## Neural cell adhesion molecule 1 (NCAM1) in Bos taurus

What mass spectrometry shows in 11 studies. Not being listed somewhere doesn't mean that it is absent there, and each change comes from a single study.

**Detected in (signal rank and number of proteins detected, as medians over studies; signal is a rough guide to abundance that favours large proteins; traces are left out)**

arcuate nucleus [no. 43 of 4300 (1 study)]
cerebral cortex [no. 53 of 1200 (1 study)]
testis [no. 250 of 4400 (1 study)]
vitreous humor [no. 200 of 1200 (1 study)]
blood serum [no. 150 of 400 (1 study)]
granulosa cells [no. 580 of 4100 (1 study)]
anterior pituitary [no. 930 of 3800 (1 study)]
myoblasts [no. 1500 of 4800 (1 study)]

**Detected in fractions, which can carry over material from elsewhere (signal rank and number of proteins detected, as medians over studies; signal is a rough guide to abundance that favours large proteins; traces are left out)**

rod outer segments, membranes [no. 23 of 2900 (1 study)]
lens cortex, insoluble fraction [no. 46 of 1200 (1 study)]
lens cortex, soluble fraction [no. 190 of 710 (1 study)]

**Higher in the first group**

conventional differentiation medium vs undifferentiated myoblasts in myoblast medium [primary bovine myoblast lines derived from skeletal muscle and expanded in culture]: 3.2x (n=2)

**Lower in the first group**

heat inactivation after EV depletion vs heat inactivation before EV depletion [small extracellular vesicles isolated by ultracentrifugation from foetal bovine serum]: 2.4x (n=3)

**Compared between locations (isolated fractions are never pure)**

outer cortex region 2 vs inner cortex [insoluble fraction of lens cortex fiber cells from bovine lenses]: 2.6x higher (n=4)
outer cortex region 2 vs inner cortex [soluble fraction of lens cortex fiber cells from bovine lenses]: 4.1x higher (n=4)